== Nuclear-fraction proteome of PBS-treated primary human coronary artery endothelial cells (rows 1–289 of 1159) ==

Primary human coronary artery endothelial cells were grown to near confluence, switched to serum-free medium and given phosphate-buffered saline for 24 hours. This is the untreated control in a study of calciprotein particles, the calcium phosphate–protein complexes that mop up excess mineral in blood. After the exposure, the cells were split into subcellular compartments with a commercial selective-lysis kit, and the nuclear lysate was profiled by label-free shotgun proteomics.

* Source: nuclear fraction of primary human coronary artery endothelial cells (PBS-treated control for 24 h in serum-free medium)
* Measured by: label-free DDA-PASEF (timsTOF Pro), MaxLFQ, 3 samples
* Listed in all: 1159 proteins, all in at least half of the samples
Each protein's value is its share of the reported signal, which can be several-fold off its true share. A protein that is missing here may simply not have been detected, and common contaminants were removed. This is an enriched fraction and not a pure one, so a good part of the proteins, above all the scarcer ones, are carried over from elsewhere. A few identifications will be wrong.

Histone H2B type 1-K (H2BC12): 7.3%, annotated in: nucleus and chromosome; Histone H3.1 (H3C1): 6.9%, annotated in: nucleus and chromosome; Histone H2A type 2-A (H2AC18): 6.9%, annotated in: nucleus and chromosome; Vimentin (VIM): 4.8%, annotated in: cytoplasm and cytoskeleton; Histone H1.2 (H1-2): 3.1%, annotated in: nucleus and chromosome; Histone H1.5 (H1-5): 3%, annotated in: nucleus and chromosome; Histone H4 (H4C1): 2%, annotated in: nucleus and chromosome; Actin, cytoplasmic 1 (ACTB): 1.6%, annotated in: cytoplasm and cytoskeleton; Histone H2B type 3-B (H2BC26): 1%, annotated in: nucleus and chromosome; Nucleophosmin (NPM1): 0.99%, annotated in: nucleus and nucleolus; Actin, cytoplasmic 2 (ACTG1): 0.98%, annotated in: cytoplasm and cytoskeleton; Heterogeneous nuclear ribonucleoprotein M (HNRNPM): 0.97%, annotated in: nucleus and nucleolus; High mobility group protein HMG-I/HMG-Y (HMGA1): 0.87%, annotated in: nucleus and chromosome; Prelamin-A/C (LMNA): 0.86%, annotated in: nucleus and nucleoplasm; Histone H2A type 1-B/E (H2AC4): 0.75%, annotated in: nucleus and chromosome; Heterogeneous nuclear ribonucleoprotein A1 (HNRNPA1): 0.62%, annotated in: nucleus and cytoplasm; Histone H1.4 (H1-4): 0.58%, annotated in: nucleus and chromosome; Non-POU domain-containing octamer-binding protein (NONO): 0.55%, annotated in: nucleus and nucleolus; Histone H2B type 1-M (H2BC14): 0.53%, annotated in: nucleus and chromosome; Splicing factor, proline- and glutamine-rich (SFPQ): 0.44%, annotated in: nucleus and cytoplasm.
Enhancer of rudimentary homolog (ERH): 0.42%, annotated in: nucleus; Histone H2B type 2-F (H2BC18): 0.39%, annotated in: nucleus and chromosome; KH domain-containing, RNA-binding, signal transduction-associated protein 1 (KHDRBS1): 0.39%, annotated in: nucleus and cytoplasm; Heterogeneous nuclear ribonucleoproteins A2/B1 (HNRNPA2B1): 0.39%, annotated in: nucleus and nucleoplasm; Nuclear pore complex protein Nup93 (NUP93): 0.36%, annotated in: nucleus and nuclear pore complex; Nestin (NES): 0.34%; Elongation factor 1-alpha 1 (EEF1A1): 0.34%, annotated in: cytoplasm and nucleus; Histone H2B type 1-D (H2BC5): 0.31%, annotated in: nucleus and chromosome; Serine/arginine-rich splicing factor 3 (SRSF3): 0.3%, annotated in: nucleus and cytoplasm; Histone H2A.Z (H2AZ1): 0.3%, annotated in: nucleus and chromosome; Caveolae-associated protein 1 (CAVIN1): 0.29%, annotated in: membrane and caveola; High mobility group protein B1 (HMGB1): 0.29%, annotated in: nucleus and chromosome; Heat shock protein beta-1 (HSPB1): 0.28%, annotated in: cytoplasm and nucleus; Lamin-B1 (LMNB1): 0.28%, annotated in: nucleus; Neuroblast differentiation-associated protein AHNAK (AHNAK): 0.27%, annotated in: nucleus; Histone H3-7 (H3-7): 0.27%, annotated in: nucleus and chromosome; Histone H2B type 1-N (H2BC15): 0.26%, annotated in: nucleus and chromosome; Eukaryotic initiation factor 4A-III (EIF4A3): 0.24%, annotated in: nucleus and cytoplasm; CD59 glycoprotein (CD59): 0.23%, annotated in: cell membrane and secreted; Keratin, type I cytoskeletal 18 (KRT18): 0.22%, annotated in: nucleus and cytoplasm.
Large ribosomal subunit protein eL14 (RPL14): 0.22%, annotated in: cytoplasm; Large ribosomal subunit protein eL28 (RPL28): 0.21%, annotated in: cytoplasm; Heterogeneous nuclear ribonucleoprotein U (HNRNPU): 0.21%, annotated in: nucleus and chromosome; Small nuclear ribonucleoprotein Sm D3 (SNRPD3): 0.2%, annotated in: cytoplasm and cytosol; Large ribosomal subunit protein uL5 (RPL11): 0.2%, annotated in: nucleus and nucleolus; Heterochromatin protein 1-binding protein 3 (HP1BP3): 0.19%, annotated in: nucleus and chromosome; Small nuclear ribonucleoprotein E (SNRPE): 0.19%, annotated in: cytoplasm and cytosol; Matrin-3 (MATR3): 0.18%, annotated in: nucleus; Large ribosomal subunit protein eL13 (RPL13): 0.18%, annotated in: cytoplasm; RNA-binding protein 14 (RBM14): 0.18%, annotated in: nucleus and nucleolus; Heterogeneous nuclear ribonucleoprotein D0 (HNRNPD): 0.17%, annotated in: nucleus and cytoplasm; Plectin (PLEC): 0.17%, annotated in: cytoplasm and cytoskeleton; Interleukin enhancer-binding factor 2 (ILF2): 0.17%, annotated in: nucleus and nucleolus; Core histone macro-H2A.1 (MACROH2A1): 0.17%, annotated in: nucleus and chromosome; Small ribosomal subunit protein uS9 (RPS16): 0.16%, annotated in: cytoplasm and nucleus; ATP-dependent RNA helicase A (DHX9): 0.16%, annotated in: nucleus and nucleoplasm; Large ribosomal subunit protein eL33 (RPL35A): 0.15%, annotated in: cytoplasm; RNA-binding motif protein, X chromosome (RBMX): 0.15%, annotated in: nucleus; RNA-binding protein Raly (RALY): 0.15%, annotated in: nucleus; ATP-dependent RNA helicase DHX15 (DHX15): 0.15%, annotated in: nucleus and nucleolus.
Large ribosomal subunit protein uL3 (RPL3): 0.15%, annotated in: nucleus and nucleolus; Myosin-9 (MYH9): 0.15%, annotated in: cytoplasm and cytoskeleton; Large ribosomal subunit protein uL24 (RPL26): 0.14%, annotated in: cytoplasm; Scaffold attachment factor B1 (SAFB): 0.14%, annotated in: nucleus; Small ribosomal subunit protein uS14 (RPS29): 0.14%, annotated in: cytoplasm and cytosol; Large ribosomal subunit protein uL4 (RPL4): 0.14%, annotated in: cytoplasm; Heterogeneous nuclear ribonucleoprotein L (HNRNPL): 0.14%, annotated in: nucleus and nucleoplasm; Large ribosomal subunit protein uL11 (RPL12): 0.14%, annotated in: cytoplasm; NHP2-like protein 1 (SNU13): 0.13%, annotated in: nucleus and nucleolus; Large ribosomal subunit protein eL29 (RPL29): 0.13%, annotated in: cytoplasm; Histone H1.10 (H1-10): 0.13%, annotated in: nucleus and chromosome; Interleukin enhancer-binding factor 3 (ILF3): 0.13%, annotated in: nucleus and nucleolus; Heterogeneous nuclear ribonucleoprotein R (HNRNPR): 0.13%, annotated in: nucleus and microsome; Small nuclear ribonucleoprotein G (SNRPG): 0.13%, annotated in: cytoplasm and cytosol; Protein polybromo-1 (PBRM1): 0.13%, annotated in: nucleus; Endoplasmic reticulum chaperone BiP (HSPA5): 0.13%, annotated in: endoplasmic reticulum and melanosome; Lamin-B2 (LMNB2): 0.13%, annotated in: nucleus; Solute carrier family 25 member 3 (SLC25A3): 0.13%, annotated in: mitochondrion; Caveolin-1 (CAV1): 0.13%, annotated in: Golgi and cell membrane; Pinin (PNN): 0.13%, annotated in: nucleus and cell junction.
Large ribosomal subunit protein eL24 (RPL24): 0.13%, annotated in: cytoplasm; Small ribosomal subunit protein eS19 (RPS19): 0.13%, annotated in: cytoplasm and nucleus; Large ribosomal subunit protein eL6 (RPL6): 0.13%, annotated in: cytoplasm and cytosol; rRNA 2'-O-methyltransferase fibrillarin (FBL): 0.13%, annotated in: nucleus and nucleolus; Heterogeneous nuclear ribonucleoprotein H (HNRNPH1): 0.13%, annotated in: nucleus and nucleoplasm; Progranulin (GRN): 0.13%, annotated in: secreted and lysosome; ADP/ATP translocase 2 (SLC25A5): 0.12%, annotated in: mitochondrion and membrane; Tubulin beta-6 chain (TUBB6): 0.12%, annotated in: cytoplasm and cytoskeleton; Splicing factor 3A subunit 3 (SF3A3): 0.12%, annotated in: nucleus; Myosin light polypeptide 6 (MYL6): 0.12%; Small ribosomal subunit protein eS6 (RPS6): 0.12%, annotated in: cytoplasm and nucleus; Sorbin and SH3 domain-containing protein 2 (SORBS2): 0.12%, annotated in: cytoplasm and perinuclear region; Single-stranded DNA-binding protein, mitochondrial (SSBP1): 0.12%, annotated in: mitochondrion; Bcl-2-associated transcription factor 1 (BCLAF1): 0.12%, annotated in: cytoplasm and nucleus; RNA-binding protein with serine-rich domain 1 (RNPS1): 0.11%, annotated in: nucleus and cytoplasm; Small ribosomal subunit protein uS10 (RPS20): 0.11%, annotated in: cytoplasm; Histone H1.0 (H1-0): 0.11%, annotated in: nucleus and chromosome; Histone H2B type 1-J (H2BC11): 0.11%, annotated in: nucleus and chromosome; Nucleoprotein TPR (TPR): 0.11%, annotated in: nucleus and nuclear pore complex; Small nuclear ribonucleoprotein Sm D2 (SNRPD2): 0.11%, annotated in: cytoplasm and cytosol.
Galectin-1 (LGALS1): 0.11%, annotated in: secreted and extracellular space; Gamma-interferon-inducible protein 16 (IFI16): 0.11%, annotated in: nucleus and cytoplasm; Large ribosomal subunit protein uL14 (RPL23): 0.11%, annotated in: cytoplasm; Mitochondrial 2-oxoglutarate/malate carrier protein (SLC25A11): 0.11%, annotated in: mitochondrion; Small ribosomal subunit protein uS17 (RPS11): 0.11%, annotated in: cytoplasm and nucleus; Platelet endothelial cell adhesion molecule (PECAM1): 0.1%, annotated in: cell membrane and membrane raft; Large ribosomal subunit protein uL15 (RPL27A): 0.1%, annotated in: cytoplasm; Lamina-associated polypeptide 2, isoforms beta/gamma (TMPO): 0.1%, annotated in: nucleus and cytoplasm; DNA topoisomerase 1 (TOP1): 0.1%, annotated in: nucleus and nucleolus; Flotillin-1 (FLOT1): 0.1%, annotated in: cell membrane and endosome; Tubulin beta chain (TUBB): 0.1%, annotated in: cytoplasm and cytoskeleton; Large ribosomal subunit protein uL16 (RPL10): 0.1%, annotated in: cytoplasm; Poly [ADP-ribose] polymerase 1 (PARP1): 0.1%, annotated in: chromosome and nucleus; High mobility group protein B2 (HMGB2): 0.099%, annotated in: nucleus and chromosome; Integrin beta-1 (ITGB1): 0.098%, annotated in: cell membrane and cell projection; Large ribosomal subunit protein eL21 (RPL21): 0.098%, annotated in: cytoplasm and cytosol; Large ribosomal subunit protein eL36 (RPL36): 0.098%, annotated in: cytoplasm and cytosol; Serine/arginine repetitive matrix protein 2 (SRRM2): 0.098%, annotated in: nucleus; Splicing factor 3B subunit 5 (SF3B5): 0.097%, annotated in: nucleus; Eukaryotic initiation factor 4A-I (EIF4A1): 0.094%, annotated in: cytoplasm and perinuclear region.
Ubiquitin-ribosomal protein eS31 fusion protein (RPS27A): 0.094%, annotated in: cytoplasm and nucleus; Heterogeneous nuclear ribonucleoprotein A3 (HNRNPA3): 0.094%, annotated in: nucleus; Splicing factor 3B subunit 2 (SF3B2): 0.094%, annotated in: nucleus; Heterogeneous nuclear ribonucleoprotein K (HNRNPK): 0.093%, annotated in: cytoplasm and nucleus; Flotillin-2 (FLOT2): 0.093%, annotated in: cell membrane and membrane; Thyroid hormone receptor-associated protein 3 (THRAP3): 0.093%, annotated in: nucleus and nucleoplasm; Small ubiquitin-related modifier 1 (SUMO1): 0.092%, annotated in: nucleus and cytoplasm; Leucine-rich repeat-containing protein 59 (LRRC59): 0.092%, annotated in: microsome membrane and endoplasmic reticulum; Tubulin alpha-1A chain (TUBA1A): 0.092%, annotated in: cytoplasm and cytoskeleton; Prohibitin 1 (PHB1): 0.091%, annotated in: mitochondrion and nucleus; Thioredoxin domain-containing protein 5 (TXNDC5): 0.091%, annotated in: endoplasmic reticulum; Ribosomal L1 domain-containing protein 1 (RSL1D1): 0.091%, annotated in: nucleus and nucleolus; Actin-related protein 3 (ACTR3): 0.09%, annotated in: cytoplasm and cytoskeleton; Large ribosomal subunit protein uL2 (RPL8): 0.09%, annotated in: cytoplasm; Pre-mRNA-processing factor 19 (PRPF19): 0.089%, annotated in: nucleus and nucleoplasm; Polypyrimidine tract-binding protein 1 (PTBP1): 0.089%, annotated in: nucleus; THO complex subunit 4 (ALYREF): 0.089%; Probable ATP-dependent RNA helicase DDX5 (DDX5): 0.089%, annotated in: nucleus and nucleolus; Transcription intermediary factor 1-beta (TRIM28): 0.089%, annotated in: nucleus; X-ray repair cross-complementing protein 5 (XRCC5): 0.088%, annotated in: nucleus and nucleolus.
60 kDa heat shock protein, mitochondrial (HSPD1): 0.088%, annotated in: mitochondrion; Emerin (EMD): 0.088%, annotated in: nucleus; Regulator of chromosome condensation (RCC1): 0.087%, annotated in: nucleus and chromosome; Large ribosomal subunit protein uL18 (RPL5): 0.086%, annotated in: cytoplasm and nucleus; GTP-binding nuclear protein Ran (RAN): 0.086%, annotated in: nucleus and cytoplasm; Tropomyosin alpha-3 chain (TPM3): 0.086%; Histone-binding protein RBBP4 (RBBP4): 0.086%, annotated in: nucleus and chromosome; Heat shock cognate 71 kDa protein (HSPA8): 0.086%, annotated in: cytoplasm and melanosome; H/ACA ribonucleoprotein complex subunit 3 (NOP10): 0.085%, annotated in: nucleus and nucleolus; Large ribosomal subunit protein eL18 (RPL18): 0.084%, annotated in: cytoplasm and cytosol; Catenin beta-1 (CTNNB1): 0.083%, annotated in: cytoplasm and nucleus; LIM domain and actin-binding protein 1 (LIMA1): 0.083%, annotated in: cytoplasm and cell junction; PC4 and SFRS1-interacting protein (PSIP1): 0.081%, annotated in: nucleus; Pre-mRNA-processing-splicing factor 8 (PRPF8): 0.081%, annotated in: nucleus; Small ribosomal subunit protein uS7 (RPS5): 0.08%, annotated in: cytoplasm and nucleus; Large ribosomal subunit protein eL8 (RPL7A): 0.08%, annotated in: cytoplasm; von Willebrand factor (VWF): 0.08%, annotated in: secreted and extracellular space; Treacle protein (TCOF1): 0.079%, annotated in: nucleus and nucleolus; Elongation factor 1-gamma (EEF1G): 0.079%; ATP synthase F(1) complex subunit beta, mitochondrial (ATP5F1B): 0.078%, annotated in: mitochondrion.
Ubiquitin-like FUBI-ribosomal protein eS30 fusion protein (FAU): 0.078%, annotated in: cytoplasm and nucleus; DNA repair nuclease/redox regulator APEX1 (APEX1): 0.077%, annotated in: nucleus and nucleolus; Endoplasmin (HSP90B1): 0.077%, annotated in: endoplasmic reticulum and sarcoplasmic reticulum lumen; Actin-related protein 2 (ACTR2): 0.077%, annotated in: cytoplasm and cytoskeleton; Glyceraldehyde-3-phosphate dehydrogenase (GAPDH): 0.077%, annotated in: cytoplasm and cytosol; Small ribosomal subunit protein uS5 (RPS2): 0.077%, annotated in: cytoplasm and nucleus; Small nuclear ribonucleoprotein-associated proteins B and B' (SNRPB): 0.076%, annotated in: cytoplasm and cytosol; Serine/arginine-rich splicing factor 1 (SRSF1): 0.075%, annotated in: cytoplasm and nucleus; 14-3-3 protein zeta/delta (YWHAZ): 0.075%, annotated in: cytoplasm and melanosome; Stomatin (STOM): 0.074%, annotated in: cell membrane and cytoplasm; Protein PML (PML): 0.074%, annotated in: nucleus and nucleoplasm; U5 small nuclear ribonucleoprotein 40 kDa protein (SNRNP40): 0.074%, annotated in: nucleus; Small ribosomal subunit protein eS8 (RPS8): 0.073%, annotated in: cytoplasm and membrane; Alpha-actinin-1 (ACTN1): 0.073%, annotated in: cytoplasm and cytoskeleton; Small ribosomal subunit protein uS11 (RPS14): 0.072%, annotated in: cytoplasm and nucleus; Nucleolar RNA helicase 2 (DDX21): 0.072%, annotated in: nucleus and nucleolus; Filamin-B (FLNB): 0.072%, annotated in: cytoplasm and cell cortex; F-actin-capping protein subunit alpha-1 (CAPZA1): 0.072%, annotated in: cytoplasm and cytoskeleton; FACT complex subunit SPT16 (SUPT16H): 0.072%, annotated in: nucleus and chromosome; Voltage-gated monoatomic cation channel TMEM109 (TMEM109): 0.072%, annotated in: nucleus and endoplasmic reticulum.
Large ribosomal subunit protein eL31 (RPL31): 0.072%, annotated in: cytoplasm; Heterogeneous nuclear ribonucleoprotein D-like (HNRNPDL): 0.071%, annotated in: nucleus and cytoplasm; U5 small nuclear ribonucleoprotein 200 kDa helicase (SNRNP200): 0.071%, annotated in: nucleus; Histone deacetylase complex subunit SAP18 (SAP18): 0.071%, annotated in: nucleus and cytoplasm; 10 kDa heat shock protein, mitochondrial (HSPE1): 0.07%, annotated in: mitochondrion; Scaffold attachment factor B2 (SAFB2): 0.07%, annotated in: cytoplasm and nucleus; Calnexin (CANX): 0.07%, annotated in: endoplasmic reticulum and mitochondrion; Small ribosomal subunit protein eS4, X isoform (RPS4X): 0.07%, annotated in: cytoplasm and nucleus; Coronin-1C (CORO1C): 0.069%, annotated in: cell membrane and cell projection; Histone H2A type 2-B (H2AC21): 0.069%, annotated in: nucleus and chromosome; Chromatin target of PRMT1 protein (CHTOP): 0.069%, annotated in: nucleus and nucleolus; Histone H2B type 1-L (H2BC13): 0.069%, annotated in: nucleus and chromosome; H/ACA ribonucleoprotein complex subunit 2 (NHP2): 0.069%, annotated in: nucleus and nucleolus; Splicing factor 3B subunit 1 (SF3B1): 0.069%, annotated in: nucleus; Transformer-2 protein homolog beta (TRA2B): 0.068%, annotated in: nucleus; Double-stranded RNA-specific adenosine deaminase (ADAR): 0.068%, annotated in: cytoplasm and nucleus; H/ACA ribonucleoprotein complex subunit DKC1 (DKC1): 0.068%, annotated in: nucleus and nucleolus; ADP/ATP translocase 3 (SLC25A6): 0.068%, annotated in: mitochondrion and membrane; Septin-2 (SEPTIN2): 0.068%, annotated in: cytoplasm and cytoskeleton; Large ribosomal subunit protein uL30 (RPL7): 0.067%, annotated in: cytoplasm.
High mobility group protein HMGI-C (HMGA2): 0.067%, annotated in: nucleus; F-actin-capping protein subunit beta (CAPZB): 0.066%; Large ribosomal subunit protein uL22 (RPL17): 0.066%, annotated in: cytoplasm; Cadherin-5 (CDH5): 0.066%, annotated in: cell junction and adherens junction; X-ray repair cross-complementing protein 6 (XRCC6): 0.066%, annotated in: nucleus and chromosome; Nuclear mitotic apparatus protein 1 (NUMA1): 0.066%, annotated in: nucleus and nucleoplasm; Splicing factor 3B subunit 3 (SF3B3): 0.066%, annotated in: nucleus; PDZ and LIM domain protein 7 (PDLIM7): 0.065%, annotated in: cytoplasm and cytoskeleton; Large ribosomal subunit protein eL27 (RPL27): 0.065%, annotated in: cytoplasm and cytosol; Cofilin-1 (CFL1): 0.065%, annotated in: nucleus and cytoplasm; CCAAT/enhancer-binding protein zeta (CEBPZ): 0.065%, annotated in: nucleus; Large ribosomal subunit protein eL19 (RPL19): 0.065%, annotated in: cytoplasm; Prohibitin-2 (PHB2): 0.064%, annotated in: mitochondrion and cytoplasm; Small ribosomal subunit protein uS13 (RPS18): 0.064%, annotated in: cytoplasm; Protein disulfide-isomerase A3 (PDIA3): 0.064%, annotated in: endoplasmic reticulum and melanosome; Elongation factor 1-beta (EEF1B2): 0.063%; Large ribosomal subunit protein eL20 (RPL18A): 0.063%, annotated in: cytoplasm; Actin-related protein 2/3 complex subunit 4 (ARPC4): 0.063%, annotated in: cytoplasm and cytoskeleton; Large ribosomal subunit protein uL1 (RPL10A): 0.063%, annotated in: cytoplasm; GTP-binding protein 4 (GTPBP4): 0.063%, annotated in: nucleus and nucleolus.
ATP-dependent RNA helicase DDX39A (DDX39A): 0.063%, annotated in: nucleus and cytoplasm; Small ribosomal subunit protein eS17 (RPS17): 0.062%, annotated in: cytoplasm and nucleus; Apoptotic chromatin condensation inducer in the nucleus (ACIN1): 0.062%, annotated in: nucleus and nucleoplasm; U4/U6.U5 tri-snRNP-associated protein 1 (SART1): 0.062%, annotated in: nucleus; Thrombospondin-1 (THBS1): 0.062%, annotated in: secreted and cell surface; Staphylococcal nuclease domain-containing protein 1 (SND1): 0.061%, annotated in: cytoplasm and nucleus; Coiled-coil domain-containing protein 86 (CCDC86): 0.061%, annotated in: nucleus and chromosome; Muscleblind-like protein 1 (MBNL1): 0.061%, annotated in: nucleus and cytoplasm; Transcription elongation regulator 1 (TCERG1): 0.06%, annotated in: nucleus; Paraspeckle component 1 (PSPC1): 0.06%, annotated in: nucleus and nucleolus; Serine/arginine-rich splicing factor 6 (SRSF6): 0.06%, annotated in: nucleus; Nuclear pore complex protein Nup107 (NUP107): 0.06%, annotated in: nucleus and nuclear pore complex; Annexin A2 (ANXA2): 0.06%, annotated in: secreted and extracellular space; ATP-dependent RNA helicase DDX18 (DDX18): 0.06%, annotated in: nucleus and nucleolus; Exosome complex component 10 (EXOSC10): 0.06%, annotated in: cytoplasm and nucleus; Proliferation marker protein Ki-67 (MKI67): 0.059%, annotated in: chromosome and nucleus; Large ribosomal subunit protein eL32 (RPL32): 0.059%, annotated in: cytoplasm; Nuclear pore complex protein Nup153 (NUP153): 0.059%, annotated in: nucleus and nuclear pore complex; Non-selective voltage-gated ion channel VDAC1 (VDAC1): 0.059%, annotated in: mitochondrion and cell membrane; Catenin alpha-1 (CTNNA1): 0.058%, annotated in: cytoplasm and cytoskeleton.
DNA topoisomerase 2-beta (TOP2B): 0.058%, annotated in: nucleus and nucleolus; Exosome complex component RRP40 (EXOSC3): 0.058%, annotated in: cytoplasm and nucleus; Large ribosomal subunit protein uL23 (RPL23A): 0.058%, annotated in: cytoplasm and nucleus; Small ribosomal subunit protein uS8 (RPS15A): 0.058%, annotated in: cytoplasm and nucleus; ATP synthase F(1) complex subunit alpha, mitochondrial (ATP5F1A): 0.058%, annotated in: mitochondrion and cell membrane; Protein disulfide-isomerase (P4HB): 0.057%, annotated in: endoplasmic reticulum and melanosome; Ribosomal protein eS27-like (RPS27L): 0.057%; Intercellular adhesion molecule 2 (ICAM2): 0.057%, annotated in: membrane and cell projection; Ribosome biogenesis protein NSA2 homolog (NSA2): 0.057%, annotated in: nucleus and nucleolus; Protein SON (SON): 0.057%, annotated in: nucleus; Tropomyosin alpha-4 chain (TPM4): 0.057%, seen in 2 of 3, annotated in: cytoplasm and cytoskeleton; Tubulin alpha-4A chain (TUBA4A): 0.057%, annotated in: cytoplasm and cytoskeleton; Pleiotropic regulator 1 (PLRG1): 0.056%, annotated in: nucleus; Basement membrane-specific heparan sulfate proteoglycan core protein (HSPG2): 0.056%, annotated in: secreted and extracellular space; ATPase family AAA domain-containing protein 3A (ATAD3A): 0.056%, annotated in: mitochondrion; SNW domain-containing protein 1 (SNW1): 0.056%, annotated in: nucleus; Dolichyl-diphosphooligosaccharide--protein glycosyltransferase subunit 1 (RPN1): 0.055%, annotated in: endoplasmic reticulum and melanosome; High mobility group protein B3 (HMGB3): 0.055%, annotated in: nucleus and chromosome; Unconventional myosin-Ic (MYO1C): 0.055%, annotated in: cytoplasm and nucleus; PHD finger-like domain-containing protein 5A (PHF5A): 0.055%, annotated in: nucleus.
Aminopeptidase N (ANPEP): 0.055%, annotated in: cell membrane; Small ribosomal subunit protein eS28 (RPS28): 0.054%, annotated in: cytoplasm and cytosol; Src substrate cortactin (CTTN): 0.054%, annotated in: cytoplasm and cytoskeleton; Small ribosomal subunit protein uS15 (RPS13): 0.054%, annotated in: cytoplasm and nucleus; Histone deacetylase 2 (HDAC2): 0.054%, annotated in: nucleus and cytoplasm; Signal recognition particle 14 kDa protein (SRP14): 0.054%, annotated in: cytoplasm; Guanine nucleotide-binding protein G(i) subunit alpha-2 (GNAI2): 0.054%, annotated in: cytoplasm and cytoskeleton; 116 kDa U5 small nuclear ribonucleoprotein component (EFTUD2): 0.053%, annotated in: nucleus; Small ribosomal subunit protein eS7 (RPS7): 0.053%, annotated in: cytoplasm and cytoskeleton; Probable rRNA-processing protein EBP2 (EBNA1BP2): 0.053%, annotated in: nucleus and nucleolus; Nucleoporin NUP35 (NUP35): 0.053%, annotated in: nucleus and nuclear pore complex; Large ribosomal subunit protein uL6 (RPL9): 0.053%, annotated in: cytoplasm; Splicing factor U2AF 35 kDa subunit (U2AF1): 0.053%, seen in 2 of 3, annotated in: nucleus; Splicing factor 45 (RBM17): 0.053%, annotated in: nucleus; Polymerase delta-interacting protein 3 (POLDIP3): 0.053%, annotated in: nucleus and cytoplasm; Spectrin beta chain, non-erythrocytic 1 (SPTBN1): 0.053%, annotated in: cytoplasm and cytoskeleton; Cell surface glycoprotein MUC18 (MCAM): 0.053%, annotated in: membrane; Protein DEK (DEK): 0.052%, annotated in: nucleus; Large ribosomal subunit protein eL42 (RPL36A): 0.052%, annotated in: cytoplasm; Ribosomal protein uL30-like (RPL7L1): 0.052%.
Splicing factor 3B subunit 6 (SF3B6): 0.052%, annotated in: nucleus; Something about silencing protein 10 (UTP3): 0.052%, annotated in: nucleus and nucleolus; Ribosome production factor 2 homolog (RPF2): 0.052%, annotated in: nucleus and nucleolus; Sentrin-specific protease 3 (SENP3): 0.052%, annotated in: nucleus and nucleolus; Pre-mRNA-processing factor 6 (PRPF6): 0.052%, annotated in: nucleus and nucleoplasm; Far upstream element-binding protein 2 (KHSRP): 0.052%, annotated in: nucleus and cytoplasm; Spliceosome-associated protein CWC15 homolog (CWC15): 0.052%, annotated in: nucleus; Non-selective voltage-gated ion channel VDAC2 (VDAC2): 0.052%, annotated in: mitochondrion and membrane; Elongation factor 1-delta (EEF1D): 0.051%, annotated in: nucleus.

Core histones and linker histone H1 variants lead the list, along with nucleophosmin, lamins A/C and B1, and many hnRNPs and splicing factors, as expected for chromatin and nuclear matrix. Vimentin, cytoplasmic actins, caveolae-associated protein 1 and ribosomal proteins also rank high. These show that a kit-based nuclear fraction carries cytoskeletal and cytoplasmic material and is enriched for the nucleus rather than pure. The three replicates are parallel cultures of one commercial cell line rather than cells from separate donors.